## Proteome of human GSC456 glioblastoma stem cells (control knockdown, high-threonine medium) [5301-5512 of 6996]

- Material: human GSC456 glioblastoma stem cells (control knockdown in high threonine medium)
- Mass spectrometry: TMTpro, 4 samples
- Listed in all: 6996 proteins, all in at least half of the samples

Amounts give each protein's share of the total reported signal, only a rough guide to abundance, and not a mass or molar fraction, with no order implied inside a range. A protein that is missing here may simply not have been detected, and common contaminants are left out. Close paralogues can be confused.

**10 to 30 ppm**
Histone deacetylase 8 (A0A3B3IRV1); Alpha/beta hydrolase domain-containing protein 17B (ABHD17B); Acyl-coenzyme A thioesterase 8 (ACOT8); Uncharacterized aarF domain-containing protein kinase 5 (ADCK5); Actin filament-associated protein 1 (AFAP1); Arf-GAP domain and FG repeat-containing protein 2 (AGFG2); Type-1 angiotensin II receptor-associated protein (AGTRAP); Putative bifunctional UDP-N-acetylglucosamine transferase and deubiquitinase ALG13 (ALG13); Anaphase-promoting complex subunit 10 (ANAPC10); Protein angel homolog 2 (ANGEL2); AP-1 complex-associated regulatory protein (AP1AR); Rho GTPase-activating protein 39 (ARHGAP39); ADP-ribosylation factor-like protein 6 (ARL6).
Arylsulfatase D (ARSD); Ankyrin repeat and SOCS box protein 6 (ASB6); Cyclic AMP-dependent transcription factor ATF-1 (ATF1); Atrophin-1 (ATN1); Phospholipid-transporting ATPase (ATP11A); Bcl-2 homologous antagonist/killer (BAK1); Protein PTHB1 (BBS9); B-cell CLL/lymphoma 7 protein family member C (BCL7C); BCLAF1 and THRAP3 family member 3 (BCLAF3); BIVM-ERCC5 readthrough (BIVM-ERCC5); Biogenesis of lysosome-related organelles complex 1 subunit 3 (BLOC1S3); Uncharacterized protein C14orf119 (C14orf119); Uncharacterized protein C1orf43 (C1orf43).
Caspase activity and apoptosis inhibitor 1 (CAAP1); Calcium channel flower homolog (CACFD1); Soluble calcium-activated nucleotidase 1 (CANT1); Caveolae-associated protein 1 (CAVIN1); Coiled-coil domain-containing protein 117 (CCDC117); Cyclin-T2 (CCNT2); Cell cycle progression protein 1 (CCPG1); CDC42 small effector protein 2 (CDC42SE2); Mitochondrial tRNA methylthiotransferase CDK5RAP1 (CDK5RAP1); CCAAT/enhancer-binding protein zeta (CEBPZ); Protein CEBPZOS (CEBPZOS); Centrosomal protein of 170 kDa protein B (CEP170B); Centrosomal protein 43 (CEP43).
Centrosomal protein of 78 kDa (CEP78); Ceramide synthase 4 (CERS4); Chitinase-3-like protein 1 (CHI3L1); Chondroitin sulfate synthase 2 (CHPF); Cyclin-dependent kinase 2-interacting protein (CINP); Cytochrome c oxidase assembly factor 4 homolog, mitochondrial (COA4); COMM domain-containing protein 6 (COMMD6); Alpha-crystallin B chain (CRYAB); CWF19-like protein 2 (CWF19L2); CXXC-type zinc finger protein 1 (CXXC1); ATP-dependent DNA helicase DDX11 (DDX11); DENN domain-containing protein 1A (DENND1A); DEP domain-containing mTOR-interacting protein (DEPTOR).
DNA fragmentation factor subunit beta (DFFB); Diacylglycerol kinase alpha (DGKA); Diacylglycerol kinase theta (DGKQ); ATP-dependent RNA helicase DHX33 (DHX33); Probable ATP-dependent RNA helicase DHX34 (DHX34); Distal membrane-arm assembly complex protein 2 (DMAC2); DmX-like protein 1 (DMXL1); DnaJ homolog subfamily B member 5 (DNAJB5); DnaJ homolog subfamily C member 30, mitochondrial (DNAJC30); Dolichol-phosphate mannosyltransferase subunit 3 (DPM3); Segment polarity protein dishevelled homolog DVL-3 (DVL3); Cytoplasmic dynein 2 light intermediate chain 1 (DYNC2LI1); EEF1A lysine methyltransferase 4 (EEF1AKMT4).
EH domain-containing protein 2 (EHD2); Endosome-associated-trafficking regulator 1 (ENTR1); Endoplasmic reticulum-Golgi intermediate compartment protein 2 (ERGIC2); ERBB receptor feedback inhibitor 1 (ERRFI1); F-box/LRR-repeat protein 8 (FBXL8); Forkhead box protein P4 (FOXP4); Glycosyltransferase 8 domain-containing protein 1 (GLT8D1); Guanine nucleotide-binding protein G(q) subunit alpha (GNAQ); Golgi phosphoprotein 3-like (GOLPH3L); Metabotropic glycine receptor (GPR158); G protein pathway suppressor 2 (GPS2); Histone H2A type 2-B (H2AC21); HEAT repeat-containing protein 5A (HEATR5A).
Protein HEG homolog 1 (HEG1); HIG1 domain family member 1A, mitochondrial (HIGD1A); High mobility group nucleosome-binding domain-containing protein 3 (HMGN3); Inhibitor of Bruton tyrosine kinase (IBTK); Inhibitor of growth protein 5 (ING5); Integrator complex subunit 15 (INTS15); Iroquois-class homeodomain protein IRX-2 (IRX2); Transcription factor Jun (JUN); Histone acetyltransferase KAT8 (KAT8); Kelch repeat and BTB domain-containing protein 11 (KBTBD11); Lysine-specific demethylase 4A (KDM4A); Kelch-like protein 25 (KLHL25); Phospholysine phosphohistidine inorganic pyrophosphate phosphatase (LHPP).
Lipase maturation factor 1 (LMF1); Lysophospholipid acyltransferase LPCAT4 (LPCAT4); Leucine-rich repeat and calponin homology domain-containing protein 1 (LRCH1); Leucine-rich repeat-containing protein 1 (LRRC1); Mitogen-activated protein kinase-binding protein 1 (MAPKBP1); E3 ubiquitin-protein ligase MARCHF5 (MARCHF5); Colorectal mutant cancer protein (MCC); Mediator of RNA polymerase II transcription subunit 10 (MED10); Mediator of RNA polymerase II transcription subunit 30 (MED30); Mediator of RNA polymerase II transcription subunit 6 (MED6); Methyltransferase-like protein 5 (METTL5); Alpha-1,6-mannosylglycoprotein 6-beta-N-acetylglucosaminyltransferase A (MGAT5); E3 ubiquitin-protein ligase MIB1 (MIB1).
Large ribosomal subunit protein bL34m (MRPL34); Methionyl-tRNA formyltransferase, mitochondrial (MTFMT); Mitochondrial ubiquitin ligase activator of NFKB 1 (MUL1); Multivesicular body subunit 12A (MVB12A); Unconventional myosin-X (MYO10); N-alpha-acetyltransferase 80 (NAA80); Nucleosome assembly protein 1-like 5 (NAP1L5); Condensin-2 complex subunit H2 (NCAPH2); NADH dehydrogenase [ubiquinone] 1 alpha subcomplex subunit 11 (NDUFA11); NADH dehydrogenase [ubiquinone] 1 beta subcomplex subunit 4 (NDUFB4); NADH dehydrogenase [ubiquinone] iron-sulfur protein 5 (NDUFS5); Enhancer of filamentation 1 (NEDD9); Sialidase-1 (NEU1).
NK-tumor recognition protein (NKTR); Putative nucleoside diphosphate kinase (NME2P1); Nucleoside diphosphate kinase (NME4); Nuclear valosin-containing protein-like (NVL); ORC ubiquitin ligase 1 (OBI1); Metalloendopeptidase OMA1, mitochondrial (OMA1); Esterase OVCA2 (OVCA2); Poly(rC)-binding protein 3 (PCBP3); Polycomb group RING finger protein 2 (PCGF2); Proprotein convertase subtilisin/kexin type 6 (PCSK6); Programmed cell death protein 2-like (PDCD2L); Peroxisome biogenesis factor 2 (PEX2); Peroxisomal biogenesis factor 3 (PEX3).
Phosphatase and actin regulator 4 (PHACTR4); Phosphorylase b kinase gamma catalytic chain, liver/testis isoform (PHKG2); PHD and RING finger domain-containing protein 1 (PHRF1); E3 SUMO-protein ligase PIAS4 (PIAS4); cAMP-dependent protein kinase inhibitor gamma (PKIG); Serine/threonine-protein kinase PLK1 (PLK1); Probable thioesterase PNKD (PNKD); DNA polymerase epsilon subunit 2 (POLE2); DNA-directed RNA polymerase I subunit RPA49 (POLR1E); DNA-directed RNA polymerases I, II, and III subunit RPABC5 (POLR2L); POU domain, class 2, transcription factor 1 (POU2F1); PRA1 family protein 2 (PRAF2); Protein arginine N-methyltransferase 2 (PRMT2).
Putative peptidyl-tRNA hydrolase PTRHD1 (PTRHD1); Poliovirus receptor (PVR); Glutamine--tRNA ligase (QARS); Prenylated Rab acceptor protein 1 (RABAC1); Ras-related protein Rap-1A (RAP1A); Reticulophagy regulator 2 (RETREG2); Replication factor C subunit 3 (RFC3); E3 ubiquitin-protein ligase rififylin (RFFL); Rho-related GTP-binding protein RhoB (RHOB); E3 ubiquitin-protein ligase RNF170 (RNF170); E3 ubiquitin-protein ligase RNF216 (RNF216); E3 ubiquitin-protein ligase NRDP1 (RNF41); Active regulator of SIRT1 (RPS19BP1).
Ribosomal RNA-processing protein 7 homolog A (RRP7A); Serine/Arginine-related protein 53 (RSRC1); RING1 and YY1-binding protein (RYBP); Sterol regulatory element-binding protein cleavage-activating protein (SCAP); Selenoprotein N (SELENON); Thioredoxin reductase-like selenoprotein T (SELENOT); Serine incorporator 3 (SERINC3); Probable helicase senataxin (SETX); SAGA-associated factor 29 (SGF29); Mitochondrial glutathione transporter SLC25A40 (SLC25A40); Sodium-dependent multivitamin transporter (SLC5A6); Mothers against decapentaplegic homolog 3 (SMAD3); SWI/SNF-related matrix-associated actin-dependent regulator of chromatin subfamily D member 3 (SMARCD3).
Transcription factor Sp3 (SP3); Transcription factor Sp4 (SP4); Spermatogenesis-associated protein 33 (SPATA33); Protein spire homolog 1 (SPIRE1); StAR-related lipid transfer protein 7, mitochondrial (STARD7); Syntaxin-10 (STX10); Synaptophysin-like protein 1 (SYPL1); TATA-box-binding protein (TBP); Transcription factor 20 (TCF20); Mitochondrial import inner membrane translocase subunit Tim17-A (TIMM17A); Transmembrane protein 120A (TMEM120A); Transmembrane protein 161A (TMEM161A); Transmembrane protein 168 (TMEM168).
Transmembrane protein 186 (TMEM186); Transmembrane protein 223 (TMEM223); Transmembrane protein 41A (TMEM41A); Mitochondrial import receptor subunit TOM5 homolog (TOMM5); TRAF3-interacting protein 1 (TRAF3IP1); tRNA 2'-phosphotransferase 1 (TRPT1); Dual specificity protein kinase TTK (TTK); Tumor suppressor candidate 3 (TUSC3); Speckle targeted PIP5K1A-regulated poly(A) polymerase (TUT1); Ubiquitin-conjugating enzyme E2 E3 (UBE2E3); Protein unc-93 homolog B1 (UNC93B1); Ubiquinol-cytochrome c reductase complex assembly factor 6 (UQCC6); Cytochrome b-c1 complex subunit 6, mitochondrial (UQCRH).
Ubiquitin carboxyl-terminal hydrolase 30 (USP30); Ubiquitin carboxyl-terminal hydrolase 34 (USP34); U3 small nucleolar RNA-associated protein 25 homolog (UTP25); Vang-like protein 2 (VANGL2); WD repeat domain phosphoinositide-interacting protein 3 (WDR45B); Protein Wiz (WIZ); Protein wntless homolog (WLS); Serine/threonine-protein kinase WNK3 (WNK3); WW domain-containing oxidoreductase (WWOX); 3'-5' RNA helicase YTHDC2 (YTHDC2); Zinc finger and BTB domain-containing protein 7A (ZBTB7A); Palmitoyltransferase ZDHHC13 (ZDHHC13); Protrudin (ZFYVE27).
Zinc finger protein with KRAB and SCAN domains 8 (ZKSCAN8); Zinc finger protein 195 (ZNF195); Zinc finger protein 428 (ZNF428); Zinc finger protein 554 (ZNF554).